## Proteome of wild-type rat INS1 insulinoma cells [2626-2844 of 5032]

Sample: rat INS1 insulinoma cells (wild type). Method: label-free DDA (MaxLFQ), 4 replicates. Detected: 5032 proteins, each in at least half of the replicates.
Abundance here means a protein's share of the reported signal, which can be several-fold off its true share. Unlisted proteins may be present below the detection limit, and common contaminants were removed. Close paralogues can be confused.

Rrm2 (Ribonucleoside-diphosphate reductase subunit M2): 26 ppm; Wars2 (tryptophan--tRNA ligase): 26 ppm; Yif1b (Protein YIF1B): 26 ppm; Plekha5 (Pleckstrin homology domain containing A5): 26 ppm; Mtpn (Myotrophin): 25 ppm; Sh3bgrl3 (SH3 domain-binding glutamic acid-rich-like protein 3): 25 ppm; Tbc1d23 (TBC1 domain family member 23): 25 ppm; Arf4 (ADP-ribosylation factor 4): 25 ppm; Rab37 (small monomeric GTPase): 25 ppm; Erlec1 (Endoplasmic reticulum lectin): 25 ppm.
Eif3m (Eukaryotic translation initiation factor 3 subunit M): 25 ppm; Pepd (Xaa-Pro dipeptidase): 25 ppm; Ddah1 (N(G),N(G)-dimethylarginine dimethylaminohydrolase 1): 25 ppm; Ikbkb (Inhibitor of nuclear factor kappa-B kinase subunit beta): 25 ppm; Map7d1 (MAP7 domain containing 1): 25 ppm; Elmo2 (Engulfment and cell motility 2): 25 ppm; Bzw1 (eIF5-mimic protein 2): 25 ppm; Snip1 (Smad nuclear interacting protein 1): 25 ppm; Tpm2 (Tropomyosin beta chain): 25 ppm; Efl1 (Elongation factor-like GTPase 1): 25 ppm.
Nsdhl (Sterol-4-alpha-carboxylate 3-dehydrogenase, decarboxylating): 25 ppm; Abhd11 (sn-1-specific diacylglycerol lipase ABHD11): 25 ppm; Chtop (Chromatin target of PRMT1 protein): 25 ppm; Mrps24 (Mitochondrial ribosomal protein S24): 25 ppm; Pla2g6 (85/88 kDa calcium-independent phospholipase A2): 25 ppm; Samhd1 (Deoxynucleoside triphosphate triphosphohydrolase SAMHD1): 25 ppm; Angel2 (Angel homolog 2): 25 ppm; Naxd (ATP-dependent (S)-NAD(P)H-hydrate dehydratase): 25 ppm; Exosc7 (Ribosomal RNA-processing protein 42): 25 ppm; Mif (Macrophage migration inhibitory factor): 25 ppm.
Ltn1 (E3 ubiquitin-protein ligase listerin): 25 ppm; Kcmf1 (E3 ubiquitin-protein ligase KCMF1): 25 ppm; Wdr82 (WD repeat-containing protein 82): 25 ppm; Noc2l (NOC2-like nucleolar associated transcriptional repressor): 25 ppm; Hacd2 (Very-long-chain (3R)-3-hydroxyacyl-CoA dehydratase): 25 ppm; Zpr1 (Zinc finger protein ZPR1): 25 ppm; Wapl (Wings apart-like protein homolog): 25 ppm; Mrpl21 (Large ribosomal subunit protein bL21m): 25 ppm; Ecsit (Evolutionarily conserved signaling intermediate in Toll pathway, mitochondrial): 25 ppm; Hibch (3-hydroxyisobutyryl-CoA hydrolase, mitochondrial): 25 ppm.
Map1lc3b (Microtubule-associated protein 1 light chain 3 beta): 24 ppm; Seh1l: 24 ppm; Rabl3: 24 ppm; Fam169a (Family with sequence similarity 169, member A): 24 ppm; Dclk1 (Doublecortin-like kinase 1): 24 ppm; Meaf6 (Chromatin modification-related protein MEAF6): 24 ppm; Lratd2 (LRAT domain containing 2): 24 ppm; Slc39a7 (Zinc transporter SLC39A7): 24 ppm; Bud23 (18S rRNA (guanine-N(7))-methyltransferase): 24 ppm; Dera (deoxyribose-phosphate aldolase): 24 ppm.
Brd7 (Bromodomain containing 7): 24 ppm, detected in 3 of 4; Unc119b (Malectin): 24 ppm; Entpd3 (Ectonucleoside triphosphate diphosphohydrolase 3): 24 ppm; Trmt6 (tRNA (adenine(58)-N(1))-methyltransferase non-catalytic subunit TRM6): 24 ppm; Riox2 (Ribosomal oxygenase 2): 24 ppm; Eloa (Elongin-A): 24 ppm; Kif22 (Kinesin-like protein KIF22): 24 ppm; Fkbp11 (Peptidyl-prolyl cis-trans isomerase): 24 ppm; Dhrs7b (Dehydrogenase/reductase SDR family member 7B): 24 ppm; Wasf2: 24 ppm.
Spc24 (Kinetochore protein Spc24): 24 ppm; Them6 (Protein THEM6): 24 ppm; Dhps (Deoxyhypusine synthase): 24 ppm; Wasf1 (Actin-binding protein WASF1): 24 ppm; Smyd2 (N-lysine methyltransferase SMYD2): 24 ppm; Pdxp (Chronophin): 24 ppm; Nhlrc3 (NHL repeat containing 3): 24 ppm; Acp2 (Lysosomal acid phosphatase): 24 ppm; Csnk1a1 (Casein kinase I isoform alpha): 24 ppm; Pop1 (POP1 homolog, ribonuclease P/MRP subunit): 24 ppm.
Prox1 (Prospero homeobox 1): 24 ppm; Hypk: 24 ppm; Tex10 (Testis expressed 10): 24 ppm; Vwa5al1 (von Willebrand factor A domain-containing protein 5A): 24 ppm; Zc3h18 (Zinc finger CCCH domain-containing protein 18): 24 ppm; A0A0G2K1N9: 24 ppm; Uprt: 24 ppm; Slc30a9: 24 ppm; Syt13 (Synaptotagmin-13): 24 ppm; Plpp1 (Phospholipid phosphatase 1): 24 ppm.
Coq5 (2-methoxy-6-polyprenyl-1,4-benzoquinol methylase, mitochondrial): 24 ppm; Yy1 (Transcription factor YY2): 24 ppm; Agpat4 (1-acyl-sn-glycerol-3-phosphate acyltransferase delta): 24 ppm; Ggt7 (Glutathione hydrolase 7): 24 ppm; Pbk (PDZ binding kinase): 24 ppm; Dcp1a (5'-(N(7)-methylguanosine 5'-triphospho)-[mRNA] hydrolase): 23 ppm; Abhd6 (Monoacylglycerol lipase ABHD6): 23 ppm; Nelfb (Negative elongation factor complex member B): 23 ppm; Ube2r2 (E2 ubiquitin-conjugating enzyme): 23 ppm; Dido1 (Death-inducer obliterator 1): 23 ppm.
Dnajb6 (DnaJ homolog subfamily B member 6): 23 ppm; Prc1 (Protein regulator of cytokinesis 1): 23 ppm; F13b (Coagulation factor XIII B chain): 23 ppm; Get4 (Sad1 and UNC84 domain containing 1): 23 ppm; Gabpa (GA binding protein transcription factor subunit alpha): 23 ppm; Prkar2b (cAMP-dependent protein kinase type II-beta regulatory subunit): 23 ppm; Kif15 (Kinesin-like protein KIF15): 23 ppm; Cdk5rap3 (CDK5 regulatory subunit-associated protein 3): 23 ppm; Bag5 (BAG family molecular chaperone regulator 5): 23 ppm; Camsap2 (Calmodulin-regulated spectrin-associated protein 2): 23 ppm.
Ipo11: 23 ppm; Dusp23 (Dual specificity protein phosphatase 23): 23 ppm; Chm (Rab proteins geranylgeranyltransferase component A 1): 23 ppm; Gse1 (Gse1 coiled-coil protein): 23 ppm; Tpd52l1 (TPD52 like 1): 23 ppm; Ctps2 (CTP synthase 2): 23 ppm; Plcl1 (Inactive phospholipase C-like protein 1): 23 ppm; Itsn1 (Intersectin-1): 23 ppm; Gdpd1 (Lysophospholipase D GDPD1): 23 ppm; Mlh1 (DNA mismatch repair protein Mlh1): 23 ppm.
Alg5: 23 ppm; Wdr70 (WD repeat-containing protein 70): 23 ppm; Zfp330 (Zinc finger protein 330): 23 ppm; Inppl1 (Phosphatidylinositol 3,4,5-trisphosphate 5-phosphatase 2): 23 ppm; Ncdn (Neurochondrin): 23 ppm; Pde1c (Dual specificity calcium/calmodulin-dependent 3',5'-cyclic nucleotide phosphodiesterase 1C): 23 ppm; Snrpf (Small nuclear ribonucleoprotein F): 23 ppm; A0A0G2K6N8: 23 ppm; Mrpl16 (Large ribosomal subunit protein uL16m): 23 ppm; Map9 (Microtubule-associated protein 9): 23 ppm.
C1h11orf16 (Similar to predicted gene ICRFP703B1614Q5.5): 23 ppm; Mvb12a (Multivesicular body subunit 12A): 23 ppm; Snrpe (Small nuclear ribonucleoprotein E): 23 ppm; Crat (Carnitine O-acetyltransferase): 23 ppm; Elapor2 (Endosome-lysosome associated apoptosis and autophagy regulator family member 2): 23 ppm; Cpsf3 (Cleavage and polyadenylation specific factor 3): 23 ppm; Dimt1: 23 ppm; St3gal1: 23 ppm; Plcxd3 (Phosphatidylinositol-specific phospholipase C, X domain containing 3): 23 ppm; Cdv3 (Protein CDV3 homolog): 23 ppm.
Mrpl12 (Large ribosomal subunit protein bL12m): 23 ppm; Slc1a4 (Amino acid transporter): 23 ppm; Degs1 (Sphingolipid delta(4)-desaturase DES1): 23 ppm; Mrps25 (Small ribosomal subunit protein mS25): 23 ppm; Tbrg4 (FAST kinase domain-containing protein 4): 23 ppm; Strn (Striatin): 23 ppm; Ppp2r5a (Serine/threonine-protein phosphatase 2A 56 kDa regulatory subunit): 22 ppm; Vamp7 (Vesicle-associated membrane protein 7): 22 ppm; Fblim1 (Filamin binding LIM protein 1): 22 ppm; Itpr1 (Inositol 1,4,5-trisphosphate-gated calcium channel ITPR1): 22 ppm.
Emg1 (18S rRNA (pseudouridine(1248)-N1)-methyltransferase): 22 ppm; Mark3 (MAP/microtubule affinity-regulating kinase 3): 22 ppm; A0A0G2K8L9: 22 ppm; Aaas (Aladin): 22 ppm; Stt3b (Dolichyl-diphosphooligosaccharide--protein glycosyltransferase subunit STT3B): 22 ppm; Lancl1 (Glutathione S-transferase LANCL1): 22 ppm; Gna13 (Guanine nucleotide-binding protein subunit alpha-13): 22 ppm; Larp4 (La ribonucleoprotein 4): 22 ppm; Ndufa8 (NADH dehydrogenase [ubiquinone] 1 alpha subcomplex subunit 8): 22 ppm; Ube2v2 (Ubiquitin-conjugating enzyme E2 variant 2): 22 ppm.
Nt5c3a (5-nucleotidase): 22 ppm; Tmtc3 (dolichyl-phosphate-mannose--protein mannosyltransferase): 22 ppm; Cacnb3 (Voltage-dependent L-type calcium channel subunit beta-3): 22 ppm; Dcakd (Dephospho-CoA kinase domain-containing protein): 22 ppm; Cep170b (Centrosomal protein 170B): 22 ppm; Gfus (GDP-L-fucose synthase): 22 ppm; Sirpa (Tyrosine-protein phosphatase non-receptor type substrate 1): 22 ppm; Ppp2r1b (Serine/threonine-protein phosphatase 2A 65 kDa regulatory subunit A beta isoform): 22 ppm; Rcn2 (Reticulocalbin-2): 22 ppm; Arid1a (AT-rich interaction domain 1A): 22 ppm.
Mrpl11 (Large ribosomal subunit protein uL11m): 22 ppm; Mrpl44: 22 ppm; Gabarapl2 (Gamma-aminobutyric acid receptor-associated protein-like 2): 22 ppm; Ciao3 (Cytosolic iron-sulfur assembly component 3): 22 ppm; Acsf3 (Acyl-CoA synthetase family member 3): 22 ppm; Asun: 22 ppm; Pdzk1ip1 (PDZK1-interacting protein 1): 22 ppm; Coro2b (Coronin): 22 ppm; Pdcd2 (Programmed cell death protein 2): 22 ppm; Wbp2 (WW domain-binding protein 2): 22 ppm.
Syap1 (Synapse-associated protein 1): 22 ppm; Smndc1 (Survival of motor neuron-related-splicing factor 30): 22 ppm; Rras2 (RAS related 2): 22 ppm; Rhob (Rho-related GTP-binding protein RhoB): 22 ppm; Noc4l (Nucleolar complex protein 4 homolog): 22 ppm; Epcam (Epithelial cell adhesion molecule): 22 ppm; Stx12 (Syntaxin-12): 22 ppm; Hexim1 (Protein HEXIM1): 22 ppm; Nup133 (Nuclear pore complex protein Nup133): 22 ppm; Spint1 (Kunitz-type protease inhibitor 1): 22 ppm.
Prcc (Proline rich mitotic checkpoint control factor): 22 ppm; Agfg2 (ArfGAP with FG repeats 2): 21 ppm; Fam32a (Protein FAM32A): 21 ppm; Mettl27 (Methyltransferase like 27): 21 ppm; Hdac5 (Histone deacetylase): 21 ppm; Wdr18 (WD repeat-containing protein 18): 21 ppm; Cr1l (Complement component receptor 1-like protein): 21 ppm; Rptor (Regulatory associated protein of MTOR, complex 1): 21 ppm; B4galt3 (Beta-1,4-galactosyltransferase 3): 21 ppm; Mak16: 21 ppm.
Scaf4 (SR-related and CTD-associated factor 4): 21 ppm; Amfr (E3 ubiquitin-protein ligase AMFR): 21 ppm; Gid8: 21 ppm; Akt1 (RAC-alpha serine/threonine-protein kinase): 21 ppm; Ncor2 (Nuclear receptor co-repressor 2): 21 ppm; Cyfip2 (Cytoplasmic FMR1-interacting protein): 21 ppm; Creld2 (Protein disulfide isomerase Creld2): 21 ppm; Emb (Embigin): 21 ppm; Abhd10 (Palmitoyl-protein thioesterase ABHD10, mitochondrial): 21 ppm; Reps1 (RALBP1 associated Eps domain containing 1): 21 ppm.
Thoc5 (THO complex subunit 5 homolog): 21 ppm; Rbm6 (RNA binding motif protein 6): 21 ppm; Rtf1 (Rtf1, Paf1/RNA polymerase II complex component, homolog (S. cerevisiae)): 21 ppm; Ercc6l (DNA excision repair protein ERCC-6-like): 21 ppm; Eefsec (Eukaryotic elongation factor, selenocysteine-tRNA-specific): 21 ppm; Crybg3 (Crystallin beta-gamma domain containing 3): 21 ppm; Ddx47 (Probable ATP-dependent RNA helicase DDX47): 21 ppm; Slc8a2 (Sodium/calcium exchanger 2): 21 ppm; Ascc2 (Activating signal cointegrator 1 complex subunit 2): 21 ppm; Tbcel (Tubulin-specific chaperone cofactor E-like protein): 21 ppm.
Tma7 (Translation machinery associated 7 homolog): 21 ppm; Irs2 (Insulin receptor substrate 2): 21 ppm; Nenf (Neudesin): 21 ppm; Gucy2c (Guanylyl cyclase C): 21 ppm; Cryz (Quinone oxidoreductase): 21 ppm; Kpna1 (Importin subunit alpha-5): 21 ppm; Atp2b3 (Plasma membrane calcium-transporting ATPase 3): 21 ppm; Zfp512b (Zinc finger protein 512B): 21 ppm; Pdlim7 (PDZ and LIM domain protein 7): 21 ppm.